**Mus musculus Speriolin-like protein (Spatc1l)**

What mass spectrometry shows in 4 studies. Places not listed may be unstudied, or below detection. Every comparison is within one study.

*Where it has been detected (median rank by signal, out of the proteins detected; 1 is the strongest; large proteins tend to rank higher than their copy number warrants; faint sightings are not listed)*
- testis  #2600 of 6800 (2 studies, 2400 to 2800)
- round spermatids  #3600 of 7000 (1 study)

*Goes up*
- round spermatids vs late diplotene spermatocytes — sorted male germ cells from mouse testis — 23× (n=3)

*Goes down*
- Mov10l1 conditional knockout vs littermate control — testes of adult mice — 22× (n=5)
- NHWD870 (4 mg/kg, 3 weeks) vs untreated — testis of six-week-old male C57 mice — 2× (n=3)